# Caenorhabditis elegans deb-1 – Vinculin

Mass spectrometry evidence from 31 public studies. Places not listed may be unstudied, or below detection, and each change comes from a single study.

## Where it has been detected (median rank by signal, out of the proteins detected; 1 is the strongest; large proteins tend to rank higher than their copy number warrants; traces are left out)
- whole animal	#450 of 4700 (4 studies, 350 to 880)
- dauer larva	#420 of 3100 (1 study)
- L4 larva	#480 of 3800 (2 studies, 440 to 510)
- larva	#520 of 3300 (1 study)
- whole body	#740 of 5100 (7 studies, 520 to 1700)
- whole organism	#820 of 3800 (7 studies, 320 to 1200)
- young adult	#540 of 1100 (3 studies, 270 to 640)
- adult worm	#760 of 2100 (1 study)
- gravid adult	#1100 of 3400 (1 study)

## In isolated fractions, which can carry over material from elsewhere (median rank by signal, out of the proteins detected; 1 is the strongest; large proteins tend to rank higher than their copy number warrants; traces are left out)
- larva, soluble fraction	#170 of 790 (1 study)
- whole animal, insoluble fraction	#450 of 3900 (1 study)
- whole-animal lysate, soluble fraction	#870 of 4000 (1 study)
- L4 larva, mitochondria	#1600 of 5900 (1 study)

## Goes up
- rpn-6 RNAi vs empty vector RNAi — whole day 5 adult Caenorhabditis elegans worms — 1.9-fold (n=3)

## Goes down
- D76N β2-microglobulin expression vs control strain — whole day-5 adult Caenorhabditis elegans (smg-1 background strain PD8120) grown at 25°C — 3.7-fold (n=3)

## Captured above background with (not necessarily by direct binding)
- anti-Lys48-linked polyubiquitin IP vs anti-FLAG control IP — immunoprecipitates from wild-type Caenorhabditis elegans at day 5 of adulthood — 3.7-fold (n=3)
- MSTR-1::TurboID pull-down vs wild-type N2 (no TurboID) — streptavidin pull-downs from L4-stage Caenorhabditis elegans worms grown on OP50 with biotin at 25 C — quantified only in MSTR-1 TurboID (n=3)
- TurboID::NPP-14 pull-down vs TurboID::PIE-1 3'UTR control — TurboID proximity-labelling pull-downs from adult Caenorhabditis elegans — 34-fold (n=3)
- UNC-45-miniTurbo proximity labelling vs UNC-45-FLAG negative control — streptavidin pull-downs from young adult Caenorhabditis elegans with transgenes expressed in body wall muscle — 26-fold (n=5)